# HSD17B10 (3-hydroxyacyl-CoA dehydrogenase type-2), Macaca mulatta

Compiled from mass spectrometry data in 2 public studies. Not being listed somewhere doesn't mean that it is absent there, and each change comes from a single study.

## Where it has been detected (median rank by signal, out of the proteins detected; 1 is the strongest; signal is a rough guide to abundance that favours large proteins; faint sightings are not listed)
heart — no. 220 of 3300 (1 study)
ileocecum — no. 410 of 5300 (1 study)
femoral vein — no. 390 of 3300 (1 study)
fallopian tube — no. 740 of 6400 (1 study)
lung — no. 860 of 6200 (1 study)
entorhinal cortex — no. 410 of 1300 (1 study)
primary visual cortex — no. 470 of 1200 (1 study)
dorsolateral prefrontal cortex — no. 530 of 1100 (1 study)
facial skin — no. 1200 of 3400 (1 study)